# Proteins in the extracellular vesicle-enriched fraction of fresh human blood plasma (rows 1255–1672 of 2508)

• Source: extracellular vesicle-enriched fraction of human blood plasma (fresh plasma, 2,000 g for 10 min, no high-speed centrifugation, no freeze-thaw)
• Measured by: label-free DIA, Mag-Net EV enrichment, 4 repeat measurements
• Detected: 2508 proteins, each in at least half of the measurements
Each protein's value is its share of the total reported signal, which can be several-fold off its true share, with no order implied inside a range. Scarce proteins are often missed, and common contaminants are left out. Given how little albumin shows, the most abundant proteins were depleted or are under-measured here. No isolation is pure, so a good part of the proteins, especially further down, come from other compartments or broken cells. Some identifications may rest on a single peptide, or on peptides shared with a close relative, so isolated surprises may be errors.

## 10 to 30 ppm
gene,annotated in
A0A0G2JRQ6,
ABCD3,peroxisome
ABHD10,mitochondrion
ABI3BP,secreted
ABRAXAS2,cytoplasm and nucleus
ACAD8,mitochondrion
ACAD9,mitochondrion
ACADSB,mitochondrion
ACAT1,mitochondrion
ACBD3,Golgi and mitochondrion
ACOT8,peroxisome
ACOT9,mitochondrion
ACSL1,mitochondrion and peroxisome
ACSL4,mitochondrion and peroxisome
ACTR1B,cytoplasm and cytoskeleton
ADH5,cytoplasm
AFG2B,cytoplasm and cytoskeleton
AGK,mitochondrion
AGPAT1,endoplasmic reticulum
AHSA1,cytoplasm and cytosol
ALDH4A1,mitochondrion
ANGPTL8,secreted
ANKRD30B/ANKRD30A,
ANP32B,nucleus and cytoplasm
AP2S1,cell membrane and membrane
AP3B2,cytoplasmic vesicle and clathrin-coated vesicle membrane
AP3M1,Golgi and cytoplasmic vesicle membrane
AP3S1,Golgi and cytoplasmic vesicle membrane
ARFGEF2,cytoplasm and membrane
ARHGAP4,cytoplasm
ARHGEF1,cytoplasm and membrane
ARHGEF7,cell junction and focal adhesion
ARR3,photoreceptor inner segment and cell projection
ASAH1,lysosome and secreted
ASPN,secreted and extracellular space
ASPSCR1,endomembrane system and endoplasmic reticulum
ATE1,nucleus and cytoplasm
ATG9A,preautophagosomal structure membrane and cytoplasmic vesicle
ATL1,endoplasmic reticulum and Golgi
ATP1B3,apical cell membrane and basolateral cell membrane
ATP2B1,cell membrane and basolateral cell membrane
ATP5ME,mitochondrion
ATP5MJ,mitochondrion
ATP6V0A1,cytoplasmic vesicle and clathrin-coated vesicle membrane
ATP6V1B2,apical cell membrane and melanosome
ATP6V1D,membrane and cytoplasmic vesicle
BAK1,mitochondrion
BAX,mitochondrion and cytoplasm
BCAP29,endoplasmic reticulum
BET1,endoplasmic reticulum and Golgi
BET1L,Golgi
BID,cytoplasm and mitochondrion
BNIP2,cytoplasm and perinuclear region
BPIFB1,secreted
BSG,melanosome and cell membrane
BZW2,cytoplasm
C2,secreted and cell surface
C2CD2L,endoplasmic reticulum and cell membrane
C6orf47,
CARS1,cytoplasm
CD109,cell membrane
CD14,cell membrane and secreted
CD248,membrane
CD2AP,cytoplasm and cytoskeleton
CD99,membrane
CDIPT,endoplasmic reticulum and cell membrane
CDK5RAP3,endoplasmic reticulum and cytoplasm
CEP170,cytoplasm and cytoskeleton
CEPT1,endoplasmic reticulum and nucleus
CERT1,cytoplasm and Golgi
CGN,cell junction and tight junction
CHCHD3,mitochondrion and cytoplasm
CHMP6,endomembrane system and endosome membrane
CLCC1,endoplasmic reticulum
CLDN3,cell junction and tight junction
CLEC11A,cytoplasm and secreted
CLIP1,cytoplasm and cytoskeleton
CLIP2,cytoplasm and cytoskeleton
CLPP,mitochondrion
CLTB,cytoplasmic vesicle membrane and membrane
CNDP2,cytoplasm
CNP,membrane and melanosome
COPE,cytoplasm and Golgi
COPG2,cytoplasm and cytosol
COPS6,nucleus and cytoplasm
COPS7B,cytoplasm and nucleus
COPS8,cytoplasm and nucleus
COTL1,cytoplasm and cytoskeleton
COX5A,mitochondrion
COX7C,mitochondrion
CPB2,secreted
CRACD,cytoplasm and cytosol
CRLF3,cytoplasm
CRTAP,secreted and extracellular space
CSNK1G2/CSNK1G3,cytoplasm and cell cortex
CSNK2A1,nucleus
CSNK2A2,nucleus and cytoplasm
CTPS2,
CTSC,lysosome
CTSG,cell membrane and cytoplasmic granule
CUL3,nucleus and Golgi
CWF19L2,
CYBRD1,cell membrane and apical cell membrane
CYFIP2,cytoplasm and nucleus
DAB2,cytoplasm and cytoplasmic vesicle
DDB1,cytoplasm and nucleus
DDRGK1,endoplasmic reticulum
DEF6,cytoplasm and cell membrane
DENND4C,cytoplasmic vesicle membrane and cell membrane
DLAT,mitochondrion
DNAJA2,membrane
DNAJB11,endoplasmic reticulum
DNAJC11,mitochondrion
DNAJC3,endoplasmic reticulum
DNM2,cytoplasm and cytoskeleton
DPM3,endoplasmic reticulum
DRG2,nucleus and cytoplasm
DSP,cell junction and desmosome
DUSP3,nucleus and cytoplasm
ECE1,cell membrane
ECHS1,mitochondrion
ECM2,secreted and extracellular space
EDC4,cytoplasm and p-body
EFR3A,cell membrane and cytoplasm
EGF,membrane
EIF2S3,cytoplasm and cytosol
EIF3C,cytoplasm
EIF3E,cytoplasm and nucleus
EIF3G,cytoplasm and nucleus
EIF3L,cytoplasm
EIF5B,cytoplasm
ELMO1,cytoplasm and cell membrane
ELOC,nucleus
EMC1,endoplasmic reticulum
EMC3,endoplasmic reticulum
EMILIN2,secreted and extracellular space
EML3,cytoplasm and cytoskeleton
EMX1/EMX2,nucleus and cytoplasm
ENO2,cytoplasm and cell membrane
EPRS1,cytoplasm and cytosol
EPS15L1,cell membrane and nucleus
ERMP1,endoplasmic reticulum
ETHE1,cytoplasm and nucleus
EXOC4,midbody and midbody ring
EXOC7,cytoplasm and cytosol
FAF2,cytoplasm and lipid droplet
FAM114A2,
FARP1,cell membrane and synapse
FCN2,secreted
FDPS,cytoplasm
FDXR,mitochondrion
FGD4,cytoplasm and cytoskeleton
FGFR1,cell membrane and nucleus
FGFR1OP2,cytoplasm
FKBP15,cytoplasm and cell projection
FKBP1A,cytoplasm and cytosol
FLT4,cell membrane and cytoplasm
FYCO1,cytoplasmic vesicle and autophagosome
GAK,cytoplasm and perinuclear region
GALNT1,Golgi and secreted
GAS6,secreted
GBF1,Golgi and endoplasmic reticulum
GDI2,cytoplasm and membrane
GLB1,lysosome and cytoplasm
GLRX3,cytoplasm and cytosol
GMIP,
GNA14,
GNAS,cell membrane and apical cell membrane
GOLGB1,Golgi
GOLM1,Golgi
GPS1,cytoplasm and nucleus
GPX4,mitochondrion and cytoplasm
GRAP2,nucleus and cytoplasm
GRIPAP1,early endosome membrane and recycling endosome membrane
GRK6,membrane
GSDMD,cytoplasm and cytosol
GSR,mitochondrion and cytoplasm
GYS1,
HACD3,endoplasmic reticulum
HACD4,endoplasmic reticulum
HAS1,membrane
HEXB,lysosome and cytoplasmic vesicle
HINT2,mitochondrion
HLA-E,cell membrane and Golgi
HM13,endoplasmic reticulum and membrane
HMGB1P1/HMGB1,nucleus and chromosome
HMGCL,mitochondrion and peroxisome
HNRNPC,nucleus
HNRNPU,nucleus and chromosome
HOOK3,cytoplasm and cytoskeleton
HPCAL1,membrane
HS1BP3,
HSP90AB4P,cytoplasm
HSPH1,cytoplasm
IARS1,cytoplasm and cytosol
IARS2,mitochondrion
IGF2BP2,nucleus and cytoplasm
IGHA2,secreted and cell membrane
IGKJ1,secreted and cell membrane
IGLV2-18,secreted and cell membrane
IGLV2-23,secreted and cell membrane
IGLV6-57,secreted and cell membrane
IKBKB,cytoplasm and nucleus
INPP5A,cell membrane and cell projection
INPPL1,cytoplasm and cytosol
ITGB5,cell membrane
ITPR3,endoplasmic reticulum and cytoplasmic vesicle
ITPRID2,cytoplasm
JAK2,endomembrane system and cytoplasm
JAK3,endomembrane system and cytoplasm
KIF27,cytoplasm and cytoskeleton
KIF3C,cytoplasm and cytoskeleton
KMT2D,nucleus
KPNA1,cytoplasm and nucleus
KPNA4,cytoplasm and nucleus
KPNA6,
KSR1,cytoplasm and membrane
LAP3,cytoplasm
LAT2,cell membrane
LBR,nucleus and endoplasmic reticulum
LIMA1,cytoplasm and cell junction
LIMD1,cytoplasm and nucleus
LMNB2,nucleus
LONP1,mitochondrion
LRPPRC,mitochondrion and nucleus
LSR,cell membrane and cell junction
LYPLA1,cytoplasm and cell membrane
MACF1,cytoplasm and cytoskeleton
MAGT1,cell membrane and endoplasmic reticulum
MAN2A1,Golgi
MAN2A2,Golgi
MAP4K4,cytoplasm
MAPKAPK3,nucleus and cytoplasm
MCFD2,endoplasmic reticulum and Golgi
MFN2,mitochondrion
MFSD2B,cell membrane
MGLL,cytoplasm and cytosol
MINDY1,
MINK1,cytoplasm and postsynaptic density
MOGS,endoplasmic reticulum
MPRIP,cytoplasm and cytoskeleton
MPST,cytoplasm and mitochondrion
MTTP,endoplasmic reticulum and Golgi
MUCL1,secreted and membrane
MVP,cytoplasm and nucleus
NAE1,cell membrane
NCKIPSD,nucleus
NDUFA13,mitochondrion and nucleus
NDUFA9,mitochondrion
NDUFB3,mitochondrion
NDUFB5,mitochondrion
NDUFB8,mitochondrion
NDUFS7,mitochondrion
NDUFV1,mitochondrion
NDUFV2,mitochondrion
NIPSNAP3A,cytoplasm and cytosol
NOC3L,nucleus and nucleolus
NRBP1,cytoplasm and cell cortex
NRP1,secreted and mitochondrion
NRP2,membrane and secreted
NT5C2,cytoplasm and cytosol
NT5C3A,cytoplasm and endoplasmic reticulum
NUCB1,Golgi and cytoplasm
NUCB2,Golgi and membrane
NUCKS1,nucleus and chromosome
OIT3,nucleus
OLA1,cytoplasm and nucleus
PALM2AKAP2,apical cell membrane
PARD3,cytoplasm and endomembrane system
PBDC1,
PCCA,mitochondrion
PCK2,mitochondrion
PDHA1,mitochondrion
PFKM,cytoplasm
PGAM1,
PGAM5,mitochondrion
PGM1,cytoplasm
PGM2,cytoplasm and cytosol
PHKB,cell membrane
PI16,secreted
PI4KA,cytoplasm and cell membrane
PIK3R6,cytoplasm and cell membrane
PIP5K1C,cell membrane and endomembrane system
PLCB3,cytoplasm and membrane
PLCG2,membrane raft
PLXDC2,membrane
PLXNB1,cell membrane and secreted
PLXNB2,cell membrane
PLXNB3,cell membrane
PPA2,mitochondrion
PPP2R2A,
PPP3CA,cytoplasm and cell membrane
PPP6R1,cytoplasm
PRAP1,secreted and endoplasmic reticulum
PRKAR2A,cytoplasm and cell membrane
PRMT5,cytoplasm and nucleus
PSMA6,cytoplasm and nucleus
PSMB3,cytoplasm and nucleus
PSMB9,cytoplasm and nucleus
PSMD1,
PSMD11,nucleus and cytoplasm
PSMD13,
PTMA,nucleus
PTPRA,cell membrane and cell junction
PTPRC,cell membrane and membrane raft
PTPRZ1,cell membrane and secreted
PURA,nucleus
PURB,nucleus
QARS1,cytoplasm and cytosol
RAB21,endoplasmic reticulum and Golgi
RAB3C,cell membrane
RARS1,cytoplasm and cytosol
RASA1,cytoplasm
RBPMS2,cytoplasm and nucleus
RGS18,cytoplasm
RHOT1,mitochondrion
RIC8A,cytoplasm and cell cortex
RILPL2,cytoplasm and cytosol
RMDN3,mitochondrion and cytoplasm
RNF103,endoplasmic reticulum
RP2,cell membrane and cell projection
RPLP0,nucleus and cytoplasm
RPN2,endoplasmic reticulum
RTCB,nucleus and cytoplasm
S100A6,nucleus and cytoplasm
S100A8,secreted and cytoplasm
SAMD14,
SARS1,cytoplasm and nucleus
SBDS,cytoplasm and nucleus
SCAMP1,Golgi and recycling endosome membrane
SCFD1,cytoplasm and endoplasmic reticulum
SCYL2,cytoplasmic vesicle and clathrin-coated vesicle
SDF4,Golgi and cytoplasm
SEC11A,endoplasmic reticulum
SEC16A,endoplasmic reticulum and Golgi
SEC23A,cytoplasmic vesicle and copii-coated vesicle membrane
SEC23IP,cytoplasmic vesicle and copii-coated vesicle membrane
SELPLG,membrane
SERPINA7,secreted
SERPINB9,cytoplasm
SFT2D2,membrane
SH3GL1,cytoplasm and early endosome membrane
SH3PXD2A,cytoplasm and cell projection
SIK2,cytoplasm and endoplasmic reticulum
SLC16A7,cell membrane and basolateral cell membrane
SLC25A11,mitochondrion
SLC25A12,mitochondrion
SLC25A15,mitochondrion
SLC25A20,mitochondrion
SLC25A46,mitochondrion
SLC30A1,cell membrane and basolateral cell membrane
SLC35D3,cytoplasmic vesicle and secretory vesicle
SMS,
SNAP29,cytoplasm and Golgi
SPAG9,cytoplasm and perinuclear region
SPCS3,endoplasmic reticulum
SPECC1,nucleus and membrane
SPG11,cytoplasm and cytosol
SPN,membrane and cell projection
SPP1,secreted
SPTA1,cytoplasm and cytoskeleton
SRPRB,endoplasmic reticulum
SRSF2,nucleus and nucleoplasm
SRSF7,nucleus and cytoplasm
SSBP1,mitochondrion
SSR3,endoplasmic reticulum
SSR4,endoplasmic reticulum
STK10,cell membrane
STK3,cytoplasm and nucleus
STOML2,cell membrane and mitochondrion
SUSD5,membrane
SVIP,membrane and smooth endoplasmic reticulum membrane
TACC1,cytoplasm and nucleus
TARS1,cytoplasm
TBC1D10B,cytoplasm and cell membrane
TBC1D23,Golgi and cytoplasmic vesicle
TECR,endoplasmic reticulum
TGFBI,secreted and extracellular space
TIMM50,mitochondrion and nucleus
TKT,
TLR9,endoplasmic reticulum and early endosome membrane
TM9SF2,endosome membrane and Golgi
TMCC2,endoplasmic reticulum
TMED2,cytoplasmic vesicle membrane and cytoplasmic vesicle
TMED4,endoplasmic reticulum
TMED5,endoplasmic reticulum and Golgi
TMT1A,lipid droplet and endoplasmic reticulum
TNS1,cell surface and cell junction
TOMM70,mitochondrion
TPD52L2,
TRAPPC3,Golgi and endoplasmic reticulum
TRIM25,cytoplasm and stress granule
TRIO,cytoplasm and cell projection
TRPC7,cell membrane and nucleus
TSC22D4,nucleus and cytoplasm
TSG101,cytoplasm and early endosome membrane
TSPAN9,membrane
TTYH3,cell membrane
TXNDC5,endoplasmic reticulum
UBA6,
UBR1,cytoplasm and cytosol
UQCRB,mitochondrion
UQCRQ,mitochondrion
USP4,cytoplasm and nucleus
VAV1,
VPS13C,mitochondrion and lipid droplet
VPS16,late endosome membrane and lysosome
VPS35,cytoplasm and membrane
VPS4A,late endosome membrane and midbody
VTI1B,early endosome membrane and late endosome membrane
WDR37,cytoplasm and nucleus
WNK1,cytoplasm and nucleus
XYLT2,Golgi and secreted
YARS1,cytoplasm and nucleus
YES1,cell membrane and cytoplasm
YIF1B,endoplasmic reticulum and Golgi
ZFAND2B,endoplasmic reticulum
ZSWIM9,